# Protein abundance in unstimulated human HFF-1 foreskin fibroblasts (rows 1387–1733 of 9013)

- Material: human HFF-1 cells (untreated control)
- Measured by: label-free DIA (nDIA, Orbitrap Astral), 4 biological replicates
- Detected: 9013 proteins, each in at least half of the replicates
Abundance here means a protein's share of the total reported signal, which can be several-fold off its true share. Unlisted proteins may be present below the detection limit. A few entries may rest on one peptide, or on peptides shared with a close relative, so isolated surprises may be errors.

Talin-2 (TLN2): 99 ppm; Catenin alpha-2 (CTNNA2): 99 ppm; Interferon-induced, double-stranded RNA-activated protein kinase (EIF2AK2): 99 ppm; 3'(2'),5'-bisphosphate nucleotidase 1 (BPNT1): 99 ppm; U6 snRNA-associated Sm-like protein LSm2 (LSM2): 99 ppm; H/ACA ribonucleoprotein complex subunit DKC1 (DKC1): 99 ppm; RNA-binding motif, single-stranded-interacting protein 1 (RBMS1): 99 ppm; UDP-N-acetylhexosamine pyrophosphorylase (UAP1): 99 ppm.
Tight junction protein 1 (TJP1): 99 ppm; NEDD8-activating enzyme E1 catalytic subunit (UBA3): 99 ppm; Acyl-coenzyme A thioesterase 1 (ACOT1): 99 ppm; Glutathione peroxidase 1 (GPX1): 99 ppm; Phosphoenolpyruvate carboxykinase [GTP], mitochondrial (PCK2): 99 ppm; Guanine nucleotide exchange factor MSS4 (RABIF): 99 ppm; Proliferating cell nuclear antigen (PCNA): 98 ppm; Protein Dr1 (DR1): 98 ppm.
BOS complex subunit NOMO2 (NOMO2): 98 ppm; Enoyl-CoA delta isomerase 1, mitochondrial (ECI1): 98 ppm; RNA-binding protein with multiple splicing (RBPMS): 98 ppm; Spliceosome associated factor 3, U4/U6 recycling protein (SART3): 98 ppm; Glycolipid transfer protein (GLTP): 98 ppm; Ubiquitin carboxyl-terminal hydrolase isozyme L3 (UCHL3): 98 ppm; Ragulator complex protein LAMTOR3 (LAMTOR3): 98 ppm; Aflatoxin B1 aldehyde reductase member 4 (AKR7L): 98 ppm.
Transmembrane 9 superfamily member 4 (TM9SF4): 98 ppm; Peptidyl-prolyl cis-trans isomerase FKBP4 (FKBP4): 97 ppm; Cysteine-rich protein 2 (CRIP2): 97 ppm; E3 ubiquitin-protein ligase RBX1 (RBX1): 97 ppm; Adenosine 5'-monophosphoramidase HINT2 (HINT2): 97 ppm; Collagen alpha-1(I) chain (COL1A1): 97 ppm; Small ribosomal subunit protein mS29 (DAP3): 97 ppm; ADP-ribosylation factor 5 (ARF5): 97 ppm.
E3 ubiquitin-protein ligase SMURF1 (SMURF1): 97 ppm; COP9 signalosome complex subunit 6 (COPS6): 97 ppm; Myb-binding protein 1A (MYBBP1A): 97 ppm; Voltage-dependent calcium channel subunit alpha-2/delta-2 (CACNA2D2): 97 ppm; Utrophin (UTRN): 97 ppm; Sorting nexin-6 (SNX6): 97 ppm; NADH-ubiquinone oxidoreductase chain 2 (MT-ND2): 97 ppm; Rap1 GTPase-GDP dissociation stimulator 1 (RAP1GDS1): 97 ppm.
Superoxide dismutase [Mn], mitochondrial (SOD2): 97 ppm; Myosin light chain kinase, smooth muscle (MYLK): 97 ppm; Splicing factor 3A subunit 1 (SF3A1): 97 ppm; Tripeptidyl-peptidase 1 (TPP1): 96 ppm; DnaJ homolog subfamily A member 2 (DNAJA2): 96 ppm; cAMP-dependent protein kinase catalytic subunit beta (PRKACB): 96 ppm; Regulator of microtubule dynamics protein 1 (RMDN1): 96 ppm; Malectin (MLEC): 96 ppm.
Reticulon-4 receptor-like 1 (RTN4RL1): 96 ppm; Serine/arginine-rich splicing factor 10 (SRSF10): 96 ppm; BAG family molecular chaperone regulator 3 (BAG3): 96 ppm; Mitochondrial import receptor subunit TOM40 homolog (TOMM40): 96 ppm; Polyadenylate-binding protein-interacting protein 1 (PAIP1): 95 ppm; Mitochondrial carrier homolog 2 (MTCH2): 95 ppm; Putative WAS protein family homolog 3 (WASH3P/WASH2P): 95 ppm; Cytochrome c oxidase subunit 1 (MT-CO1): 95 ppm.
Tyrosine-protein phosphatase non-receptor type 11 (PTPN11): 95 ppm; Probable rRNA-processing protein EBP2 (EBNA1BP2): 95 ppm; Inositol monophosphatase 1 (IMPA1): 95 ppm; Glycogenin-1 (GYG1): 95 ppm; NADH-cytochrome b5 reductase 1 (CYB5R1): 95 ppm; AP-1 complex subunit mu-1 (AP1M1): 95 ppm; Kinesin-like protein KIF2A (KIF2A): 95 ppm; UBX domain-containing protein 1 (UBXN1): 95 ppm.
Profilin-3 (PFN3): 95 ppm; Tensin-3 (TNS3): 94 ppm; Prefoldin subunit 3 (VBP1): 94 ppm; BUB3-interacting and GLEBS motif-containing protein ZNF207 (ZNF207): 94 ppm; Translocator protein (TSPO): 94 ppm; 3-mercaptopyruvate sulfurtransferase (MPST): 94 ppm; Peptidyl-prolyl cis-trans isomerase H (PPIH): 94 ppm; Alpha-taxilin (TXLNA): 94 ppm.
Dipeptidyl peptidase 1 (CTSC): 94 ppm; Deoxyuridine 5'-triphosphate nucleotidohydrolase, mitochondrial (DUT): 94 ppm; NAD-dependent malic enzyme, mitochondrial (ME2): 94 ppm; La-related protein 1 (LARP1): 94 ppm; Transmembrane protein 33 (TMEM33): 94 ppm; Cytoskeleton-associated protein 5 (CKAP5): 94 ppm; Small ribosomal subunit protein mS34 (MRPS34): 93 ppm; Tumor protein p53-inducible protein 11 (TP53I11): 93 ppm.
Complement component 1 Q subcomponent-binding protein, mitochondrial (C1QBP): 93 ppm; Ras-related protein Rab-18 (RAB18): 93 ppm; Bifunctional 3'-phosphoadenosine 5'-phosphosulfate synthase 2 (PAPSS2): 93 ppm; AP-3 complex subunit delta-1 (AP3D1): 93 ppm; Galactose mutarotase (GALM): 93 ppm; Syntaxin-7 (STX7): 93 ppm; ATP synthase F(0) complex subunit j, mitochondrial (ATP5MJ): 93 ppm; Guanine nucleotide-binding protein-like 3 (GNL3): 92 ppm.
Cytosolic 10-formyltetrahydrofolate dehydrogenase (ALDH1L1): 92 ppm; Dolichyl-diphosphooligosaccharide--protein glycosyltransferase subunit STT3B (STT3B): 92 ppm; Pre-mRNA-processing factor 40 homolog A (PRPF40A): 92 ppm; Serine/threonine-protein kinase Nek9 (NEK9): 92 ppm; PALM2-AKAP2 fusion protein (PALM2AKAP2): 92 ppm; Protein PRRC2C (PRRC2C): 92 ppm; DNA topoisomerase 1 (TOP1): 92 ppm; Putative divalent cation/proton antiporter TMEM165 (TMEM165): 91 ppm.
Delta(3,5)-Delta(2,4)-dienoyl-CoA isomerase, mitochondrial (ECH1): 91 ppm; Sideroflexin-3 (SFXN3): 91 ppm; Programmed cell death protein 4 (PDCD4): 91 ppm; Tax1-binding protein 3 (TAX1BP3): 91 ppm; Glutathione synthetase (GSS): 91 ppm; Triple QxxK/R motif-containing protein (TRIQK): 91 ppm; Sorting nexin-5 (SNX5): 91 ppm; Ragulator complex protein LAMTOR5 (LAMTOR5): 91 ppm.
Cytochrome b5 (CYB5A): 91 ppm; BOS complex subunit NCLN (NCLN): 91 ppm; Ribosome biogenesis protein BRX1 homolog (BRIX1): 91 ppm; Protein FAM98B (FAM98B): 91 ppm; Transmembrane 9 superfamily member 3 (TM9SF3): 90 ppm; Monofunctional C1-tetrahydrofolate synthase, mitochondrial (MTHFD1L): 90 ppm; Ubiquitin-conjugating enzyme E2 D2 (UBE2D2): 90 ppm; Probable E3 ubiquitin-protein ligase IRF2BPL (IRF2BPL): 90 ppm.
ATP-dependent RNA helicase DDX19A (DDX19A): 90 ppm; Reticulocalbin-3 (RCN3): 90 ppm; Multiple coagulation factor deficiency protein 2 (MCFD2): 90 ppm; Gamma-glutamyl hydrolase (GGH): 90 ppm; Phostensin (PPP1R18): 90 ppm; Epidermal growth factor receptor (EGFR): 89 ppm; Developmentally-regulated GTP-binding protein 1 (DRG1): 89 ppm; Importin subunit alpha-4 (KPNA3): 89 ppm.
Eukaryotic translation initiation factor 2A (EIF2A): 89 ppm; Hsp70-binding protein 1 (HSPBP1): 89 ppm; Tetraspanin-13 (TSPAN13): 89 ppm; Tapasin (TAPBP): 89 ppm; Histone demethylase UTY (UTY): 89 ppm; Thioredoxin-related transmembrane protein 2 (TMX2): 89 ppm; Sorting nexin-9 (SNX9): 89 ppm; Saccharopine dehydrogenase-like oxidoreductase (SCCPDH): 89 ppm.
V-type proton ATPase subunit H (ATP6V1H): 89 ppm; NADH dehydrogenase [ubiquinone] flavoprotein 2, mitochondrial (NDUFV2): 89 ppm; Endophilin-B1 (SH3GLB1): 88 ppm; Peptidyl-prolyl cis-trans isomerase FKBP11 (FKBP11): 88 ppm; Hippocalcin-like protein 1 (HPCAL1): 88 ppm; NADH dehydrogenase [ubiquinone] 1 alpha subcomplex subunit 13 (NDUFA13): 88 ppm; Pyrroline-5-carboxylate reductase 1, mitochondrial (PYCR1): 88 ppm; AP-3 complex subunit mu-1 (AP3M1): 88 ppm.
Bcl-2-like protein 13 (BCL2L13): 88 ppm; E3 ubiquitin-protein ligase TRIM21 (TRIM21): 88 ppm; Delta(14)-sterol reductase LBR (LBR): 88 ppm; Plasma membrane calcium-transporting ATPase 3 (ATP2B3): 88 ppm; Large proline-rich protein BAG6 (BAG6): 88 ppm; DnaJ homolog subfamily B member 11 (DNAJB11): 88 ppm; Cold shock domain-containing protein E1 (CSDE1): 88 ppm; Regulator of chromosome condensation (RCC1): 88 ppm.
Asparagine synthetase [glutamine-hydrolyzing] (ASNS): 88 ppm; Derlin-1 (DERL1): 88 ppm; Rab3 GTPase-activating protein non-catalytic subunit (RAB3GAP2): 87 ppm; Small nuclear ribonucleoprotein F (SNRPF): 87 ppm; Mitochondrial fission 1 protein (FIS1): 87 ppm; Dolichyl-diphosphooligosaccharide--protein glycosyltransferase subunit MAGT1 (MAGT1): 87 ppm; GSK3B-interacting protein (GSKIP): 87 ppm; Proteasome subunit beta type-8 (PSMB8): 87 ppm.
Large ribosomal subunit protein eL42 (RPL36A): 87 ppm; LRP chaperone MESD (MESD): 87 ppm; RNA cytidine acetyltransferase (NAT10): 87 ppm; Protein phosphatase methylesterase 1 (PPME1): 87 ppm; Rho-associated protein kinase 2 (ROCK2): 87 ppm; Integrin alpha-V (ITGAV): 87 ppm; Aspartyl aminopeptidase (DNPEP): 87 ppm; Glycylpeptide N-tetradecanoyltransferase 2 (NMT2): 86 ppm.
Large ribosomal subunit protein bL17m (MRPL17): 86 ppm; Heterogeneous nuclear ribonucleoprotein U-like protein 2 (HNRNPUL2): 86 ppm; DnaJ homolog subfamily C member 8 (DNAJC8): 86 ppm; Peptidyl-prolyl cis-trans isomerase-like 1 (PPIL1): 86 ppm; Glutamate--cysteine ligase regulatory subunit (GCLM): 86 ppm; H/ACA ribonucleoprotein complex subunit 2 (NHP2): 86 ppm; NADH dehydrogenase [ubiquinone] 1 alpha subcomplex subunit 9, mitochondrial (NDUFA9): 86 ppm; Neudesin (NENF): 86 ppm.
Alternative protein MKKS (MKKS): 86 ppm; DnaJ homolog subfamily C member 7 (DNAJC7): 86 ppm; Cysteine and glycine-rich protein 2 (CSRP2): 85 ppm; E3 ubiquitin-protein ligase HUWE1 (HUWE1): 85 ppm; Adenylate kinase 2, mitochondrial (AK2): 85 ppm; Dual specificity protein phosphatase 23 (DUSP23): 85 ppm; DNA replication licensing factor MCM3 (MCM3): 85 ppm; Cell division cycle and apoptosis regulator protein 1 (CCAR1): 85 ppm.
Vasodilator-stimulated phosphoprotein (VASP): 85 ppm; COP9 signalosome complex subunit 1 (GPS1): 85 ppm; Golgi reassembly-stacking protein 2 (GORASP2): 84 ppm; Threonine--tRNA ligase 2, cytoplasmic (TARS3): 84 ppm; Sorting nexin-2 (SNX2): 84 ppm; Lysosomal acid glucosylceramidase (GBA1): 84 ppm; Prostaglandin E synthase 2 (PTGES2): 84 ppm; Vacuolar protein sorting-associated protein VTA1 homolog (VTA1): 84 ppm.
Secretory carrier-associated membrane protein 3 (SCAMP3): 84 ppm; Isochorismatase domain-containing protein 1 (ISOC1): 84 ppm; NADH dehydrogenase [ubiquinone] 1 beta subcomplex subunit 5, mitochondrial (NDUFB5): 84 ppm; Glutamine amidotransferase-like class 1 domain-containing protein 3, mitochondrial (GATD3): 84 ppm; DnaJ homolog subfamily C member 3 (DNAJC3): 84 ppm; Procollagen-lysine,2-oxoglutarate 5-dioxygenase 2 (PLOD2): 84 ppm; Nucleobindin-2 (NUCB2): 83 ppm; Growth hormone-inducible transmembrane protein (GHITM): 83 ppm.
Regulator of nonsense transcripts 1 (UPF1): 83 ppm; Nucleolar protein 56 (NOP56): 83 ppm; Pre-mRNA 3'-end-processing factor FIP1 (FIP1L1): 83 ppm; Erlin-1 (ERLIN1): 83 ppm; AH receptor-interacting protein (AIP): 83 ppm; Dystroglycan 1 (DAG1): 83 ppm; KN motif and ankyrin repeat domain-containing protein 2 (KANK2): 83 ppm; CDGSH iron-sulfur domain-containing protein 2 (CISD2): 83 ppm.
F-box-like/WD repeat-containing protein TBL1XR1 (TBL1XR1): 83 ppm; AP-3 complex subunit beta-2 (AP3B2): 83 ppm; Peptidyl-prolyl cis-trans isomerase D (PPID): 83 ppm; Serine/arginine-rich splicing factor 11 (SRSF11): 83 ppm; Vacuolar protein sorting-associated protein 26B (VPS26B): 83 ppm; ADP-ribosylation factor GTPase-activating protein 2 (ARFGAP2): 83 ppm; Nuclear body protein SP140-like protein (SP140L): 83 ppm; NADH dehydrogenase [ubiquinone] iron-sulfur protein 2, mitochondrial (NDUFS2): 83 ppm.
Peroxisomal 2,4-dienoyl-CoA reductase [(3E)-enoyl-CoA-producing] (DECR2): 83 ppm; Transcriptional activator protein Pur-alpha (PURA): 83 ppm; Mitochondrial inner membrane m-AAA protease component AFG3L2 (AFG3L2): 83 ppm; Coiled-coil domain-containing protein 124 (CCDC124): 83 ppm; Torsin-1A-interacting protein 1 (TOR1AIP1): 82 ppm; RNA-binding protein Musashi homolog 2 (MSI2): 82 ppm; DNA replication licensing factor MCM2 (MCM2): 82 ppm; Host cell factor 1 (HCFC1): 82 ppm.
Bifunctional 3'-phosphoadenosine 5'-phosphosulfate synthase 1 (PAPSS1): 82 ppm; Vesicle-associated membrane protein-associated protein B/C (VAPB): 82 ppm; Protein PRRC1 (PRRC1): 82 ppm; Elongation factor G, mitochondrial (GFM1): 82 ppm; Eukaryotic peptide chain release factor GTP-binding subunit ERF3B (GSPT2): 82 ppm; Delta-aminolevulinic acid dehydratase (ALAD): 82 ppm; Tyrosine-protein kinase CSK (CSK): 81 ppm; 3-hydroxyisobutyryl-CoA hydrolase, mitochondrial (HIBCH): 81 ppm.
NADH dehydrogenase [ubiquinone] 1 alpha subcomplex subunit 5 (NDUFA5): 81 ppm; 2-oxoglutarate dehydrogenase complex component E1 (OGDH): 81 ppm; Large ribosomal subunit protein mL54 (MRPL54): 81 ppm; Serine/threonine-protein phosphatase 5 (PPP5C): 81 ppm; Signal transducer and activator of transcription 3 (STAT3): 81 ppm; Electrogenic aspartate/glutamate antiporter SLC25A13, mitochondrial (SLC25A13): 81 ppm; Negative elongation factor B (NELFB): 81 ppm; Dystonin (DST): 81 ppm.
Deaminated glutathione amidase (NIT1): 81 ppm; ADP-ribosylation factor GTPase-activating protein 1 (ARFGAP1): 81 ppm; Cdc42-interacting protein 4 (TRIP10): 81 ppm; Succinate--CoA ligase [ADP/GDP-forming] subunit alpha, mitochondrial (SUCLG1): 81 ppm; Sodium bicarbonate cotransporter 3 (SLC4A7): 81 ppm; KH domain-containing RNA-binding protein QKI (QKI): 81 ppm; Protein BRICK1 (BRK1): 80 ppm; U3 small nucleolar RNA-associated protein NOL7 (NOL7): 80 ppm.
Mitogen-activated protein kinase 3 (MAPK3): 80 ppm; DNA damage-binding protein 2 (DDB2): 80 ppm; Acylglycerol kinase, mitochondrial (AGK): 80 ppm; Coiled-coil domain-containing protein 6 (CCDC6): 80 ppm; U4/U6 small nuclear ribonucleoprotein Prp3 (PRPF3): 80 ppm; Serine/arginine repetitive matrix protein 1 (SRRM1): 80 ppm; Deubiquitinase OTUD6B (OTUD6B): 80 ppm; Glucosamine-6-phosphate deaminase 1 (GNPDA1): 80 ppm.
DNA repair protein RAD50 (RAD50): 80 ppm; Ethanolaminephosphotransferase 1 (SELENOI): 80 ppm; WASH complex subunit 5 (WASHC5): 80 ppm; Chromatin target of PRMT1 protein (CHTOP): 80 ppm; 5-hydroxymethyl-dUMP N-hydrolase (DNPH1): 80 ppm; DNA topoisomerase 2-alpha (TOP2A): 80 ppm; RNA polymerase-associated protein RTF1 homolog (RTF1): 79 ppm; Translation initiation factor eIF2B subunit alpha (EIF2B1): 79 ppm.
Epidermal growth factor receptor substrate 15-like 1 (EPS15L1): 79 ppm; NADH dehydrogenase [ubiquinone] 1 alpha subcomplex subunit 2 (NDUFA2): 79 ppm; Ras-related protein Rab-34 (RAB34): 79 ppm; Mitochondrial 10-formyltetrahydrofolate dehydrogenase (ALDH1L2): 79 ppm; Echinoderm microtubule-associated protein-like 4 (EML4): 79 ppm; Nectin-2 (NECTIN2): 79 ppm; Transmembrane emp24 domain-containing protein 7 (TMED7): 79 ppm; Interferon-inducible double-stranded RNA-dependent protein kinase activator A (PRKRA): 79 ppm.
STE20-like serine/threonine-protein kinase (SLK): 79 ppm; Protein phosphatase 1G (PPM1G): 79 ppm; Enoyl-CoA hydratase, mitochondrial (ECHS1): 79 ppm; Beta-1-syntrophin (SNTB1): 79 ppm; Kinesin light chain 2 (KLC2): 79 ppm; Melanoma-associated antigen D2 (MAGED2): 78 ppm; Protein dpy-30 homolog (DPY30): 78 ppm; Phosphoribosylformylglycinamidine synthase (PFAS): 78 ppm.
Nuclear protein localization protein 4 homolog (NPLOC4): 78 ppm; Uncharacterized protein C10orf67, mitochondrial (C10orf67): 78 ppm; Glycogen [starch] synthase, muscle (GYS1): 78 ppm; NEDD8-activating enzyme E1 regulatory subunit (NAE1): 78 ppm; Switch-associated protein 70 (SWAP70): 78 ppm; Epidermal growth factor receptor substrate 15 (EPS15): 78 ppm; Thiosulfate sulfurtransferase (TST): 78 ppm; General transcription factor IIF subunit 2 (GTF2F2): 78 ppm.
Ras-related protein Rab-32 (RAB32): 78 ppm; 7-dehydrocholesterol reductase (DHCR7): 78 ppm; Large ribosomal subunit protein bL34m (MRPL34): 78 ppm; Pleckstrin homology domain-containing family O member 2 (PLEKHO2): 78 ppm; dCTP pyrophosphatase 1 (DCTPP1): 78 ppm; Putative small nuclear ribonucleoprotein G-like protein 15 (SNRPGP15): 78 ppm; COP9 signalosome complex subunit 3 (COPS3): 78 ppm; Keratin, type II cytoskeletal 8 (KRT8): 78 ppm.
Transcription elongation regulator 1 (TCERG1): 78 ppm; Protein phosphatase 1 regulatory subunit 14B (PPP1R14B): 78 ppm; U3 small nucleolar RNA-interacting protein 2 (RRP9): 78 ppm; Delta-1-pyrroline-5-carboxylate dehydrogenase, mitochondrial (ALDH4A1): 78 ppm; Structural maintenance of chromosomes protein 3 (SMC3): 77 ppm; COP9 signalosome complex subunit 7a (COPS7A): 77 ppm; Nucleolar transcription factor 1 (UBTF): 77 ppm; Chromobox protein homolog 5 (CBX5): 77 ppm.
CD81 antigen (CD81): 77 ppm; Porimin (TMEM123): 77 ppm; Neurolysin, mitochondrial (NLN): 77 ppm; NADH dehydrogenase [ubiquinone] flavoprotein 1, mitochondrial (NDUFV1): 77 ppm; CD109 antigen (CD109): 77 ppm; RNA-binding protein 39 (RBM39): 77 ppm; Leucyl-cystinyl aminopeptidase (LNPEP): 77 ppm; Transformer-2 protein homolog alpha (TRA2A): 77 ppm.
Glia maturation factor beta (GMFB): 77 ppm; Protein mono-ADP-ribosyltransferase PARP4 (PARP4): 77 ppm; Nardilysin (NRDC): 77 ppm; Cleavage and polyadenylation specificity factor subunit 7 (CPSF7): 77 ppm; Small ubiquitin-related modifier 1 (SUMO1): 77 ppm; Nurim (NRM): 77 ppm; Dual specificity mitogen-activated protein kinase kinase 2 (MAP2K2): 77 ppm; 3-ketoacyl-CoA thiolase, peroxisomal (ACAA1): 77 ppm.
Peptidyl-prolyl cis-trans isomerase NIMA-interacting 1 (PIN1): 77 ppm; 26S proteasome non-ATPase regulatory subunit 10 (PSMD10): 77 ppm; Rho GTPase-activating protein 17 (ARHGAP17): 77 ppm; Protein diaphanous homolog 1 (DIAPH1): 76 ppm; Putative phospholipase B-like 2 (PLBD2): 76 ppm; Decorin (DCN): 76 ppm; Axin interactor, dorsalization-associated protein (AIDA): 76 ppm; Alpha-galactosidase A (GLA): 76 ppm.
GDP-L-fucose synthase (GFUS): 76 ppm; Ubiquitin carboxyl-terminal hydrolase 10 (USP10): 76 ppm; Ras and Rab interactor 1 (RIN1): 76 ppm; CCR4-NOT transcription complex subunit 1 (CNOT1): 76 ppm; Signal peptidase complex subunit 3 (SPCS3): 76 ppm; Myosin-1 (MYH1): 76 ppm; Diablo IAP-binding mitochondrial protein (DIABLO): 76 ppm; Dipeptidyl peptidase 9 (DPP9): 76 ppm.
Acidic leucine-rich nuclear phosphoprotein 32 family member E (ANP32E): 75 ppm; Double-stranded RNA-specific adenosine deaminase (ADAR): 75 ppm; Tubulin--tyrosine ligase-like protein 12 (TTLL12): 75 ppm; Dynactin subunit 4 (DCTN4): 75 ppm; Uridine 5'-monophosphate synthase (UMPS): 75 ppm; Syntaxin-12 (STX12): 75 ppm; NADPH--cytochrome P450 reductase (POR): 75 ppm; Cysteine protease ATG4B (ATG4B): 75 ppm.
ER lumen protein-retaining receptor 1 (KDELR1): 75 ppm; Septin-8 (SEPTIN8): 75 ppm; Tubulin-specific chaperone D (TBCD): 75 ppm; Acid ceramidase (ASAH1): 75 ppm; Trans-Golgi network integral membrane protein 2 (TGOLN2): 75 ppm; U5 small nuclear ribonucleoprotein 200 kDa helicase (SNRNP200): 75 ppm; Prostaglandin reductase 1 (PTGR1): 75 ppm; Phosphoserine phosphatase (PSPH): 75 ppm.
Chromodomain-helicase-DNA-binding protein 4 (CHD4): 75 ppm; Inactive C-alpha-formylglycine-generating enzyme 2 (SUMF2): 75 ppm; Serine/threonine-protein phosphatase 2B catalytic subunit beta isoform (PPP3CB): 74 ppm.